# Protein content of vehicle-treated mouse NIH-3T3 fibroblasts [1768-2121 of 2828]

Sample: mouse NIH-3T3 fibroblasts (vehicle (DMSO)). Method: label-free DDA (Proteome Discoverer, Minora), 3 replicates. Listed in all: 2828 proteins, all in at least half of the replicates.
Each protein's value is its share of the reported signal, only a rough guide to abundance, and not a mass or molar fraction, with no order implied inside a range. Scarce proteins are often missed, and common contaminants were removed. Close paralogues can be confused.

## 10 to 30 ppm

- Aaas
- Acads
- Aco1
- Acsl4
- Actr10
- Acy1
- Ado
- Afg3l1
- Agps
- Akap1
- Akt1
- Amacr
- Ank2
- Ankfy1
- Ap1g1
- Ap3s1
- Apool
- Appl1
- Arhgap18
- Arhgef18
- Arl14ep
- Arl2
- Asap1
- Asl
- Atad3a
- Atf1
- Babam1
- Babam2
- Bak1
- Bcas2
- Bgn
- Birc6
- Bles03
- Brd4
- Brk1
- Bud31
- Cav2
- Cc2d1b
- Ccdc25
- Cdk11b
- Cdk14
- Cdkn2c
- Cebpb
- Cep55
- Cggbp1
- Cherp
- Chkb
- Chmp1a
- Chmp3
- Cisd1
- Clasp1
- Clip1
- Clip2
- Clptm1
- Cnot2
- Cnot3
- Cnpy3
- Coa6
- Coa7
- Col4a1
- Col5a1
- Col9a2
- Cr1l
- Cryz
- Csk
- Ctcf
- Cth
- Cwc22
- Cwf19l1
- Cyb5r1
- Cyth3
- Dbr1
- Dcaf13
- Dek
- Dhps
- Dip2b
- Dis3
- Dnaja3
- Dnajc19
- Dnajc8
- Dnajc9
- Dnttip2
- Dpm1
- Dst
- Dyrk1a
- Ech1
- Ecm1
- Eefsec
- Eif2b1
- Elac2
- Emb
- Emc2
- Epha2
- Eps15l1
- Erlin2
- Esyt1
- Exosc10
- Exosc6
- Fads1
- Fam3c
- Far1
- Fhl2
- Fntb
- Foxk1
- Gabarap
- Gapvd1
- Gcfc2
- Gclc
- Glrx
- Gltp
- Gmds
- Gnai3
- Gnl1
- Golt1b
- Gphn
- Gprc5b
- Gss
- Gstm5
- Gtf2f2
- Guk1
- Gys1
- H2-D1
- Hbs1l
- Hebp1
- Hexim1
- Hibch
- Hmgn1
- Hsd17b10
- Hspa2
- Iah1
- Iars2
- Ide
- Ifitm2
- Igf1r
- Ik
- Ilvbl
- Ipo4
- Irf2bp1
- Isg20l2
- Ist1
- Itgb5
- Kif21a
- Kif4
- Klc2
- Lamc1
- Larp4b
- Larp7
- Leo1
- Lgals9
- Lsm2
- Lsm5
- Lsm8
- Ltbp3
- Lxn
- Lypla2
- Mak16
- Man1a2
- Man2b2
- Map4k5
- Mapre2
- Mavs
- Mbd3
- Mcmbp
- Mdc1
- Mepce
- Mex3d
- Mff
- Mia3
- Micos13
- Mmut
- Mov10
- Mphosph10
- Mrpl11
- Mrpl23
- Mrps23
- Mrps5
- Mta1
- Mvb12a
- Naa20
- Nbea
- Ndrg3
- Ndufa10
- Ndufa2
- Ndufb5
- Ndufv1
- Necap2
- Nectin2
- Nif3l1
- Nipsnap1
- Nopchap1
- Notch2
- Npc1
- Nqo2
- Nrbp1
- Nrf1
- Nt5c
- Nt5c3b
- Ntpcr
- Nub1
- Nup155
- Nup88
- Os9
- Otud6b
- Pak3
- Parp3
- Pbk
- Pcyox1
- Pdgfra
- Pdia5
- Peak1
- Pfdn5
- Pfkm
- Pgm3
- Phactr4
- Phip
- Pin4
- Plod2
- Plpp3
- Plxnb2
- Poglut1
- Poglut3
- Pold2
- Pole3
- Polr1c
- Ppil2
- Ppm1a
- Ppm1b
- Ppp1r8
- Ppp2r2a
- Ppp6r1
- Praf2
- Prim2
- Prkacb
- Prkra
- Prmt3
- Prune2
- Psmd8
- Psmg3
- Ptgfrn
- Ptk2
- Pura
- Pxn
- Pygb
- Rab12
- Rab23
- Rab32
- Rab34
- Rab5b
- Rab8b
- Rae1
- Ralb
- Rbm22
- Rbm25
- Rbp1
- Rhoc
- Rhox5
- Ric8a
- Ring1
- Rnf114
- Rnf214
- Rnmt
- Rpe
- Rpl7l1
- Rpp30
- Rps19bp1
- Rps6ka3
- Rras2
- Rrp12
- Rrp8
- Rufy1
- Rwdd1
- Sar1b
- Sart3
- Sbno1
- Scaf8
- Scarb2
- Scrib
- Sdf2
- Septin5
- Septin6
- Serpinf1
- Sf3a2
- Sh3pxd2b
- Sipa1
- Slc25a1
- Sltm
- Smndc1
- Sms
- Smu1
- Snx27
- Sorbs3
- Sp3
- Sra1
- Srp19
- Srp9
- Srpk1
- Srpk2
- Srpra
- Ssbp1
- Stam2
- Strn
- Stt3b
- Stx7
- Sumf1
- Surf6
- Syne3
- Tbc1d10b
- Tbc1d15
- Tbc1d17
- Tbk1
- Tfam
- Tgm2
- Timm8b
- Timm9
- Tiprl
- Tma7
- Tmx3
- Tns2
- Tollip
- Tom1
- Tom1l2
- Trappc13
- Trappc3
- Trim56
- Trir
- Tsg101
- Ttn
- Tyms
- Ube2l3
- Ube2z
- Ube3a
- Ubr4
- Ufm1
- Uprt
- Urb1
- Usp39
- Usp4
- Usp6nl
- Utp14a
- Vamp4
- Vasn
- Vma22
- Vps51
- Wdr74
- Wfs1
- Wipi2
- Yrdc
- Ythdf1
- Zc3h11a
- Zc3hav1
- Zfhx3
- Znf326
- Zpr1
- Zw10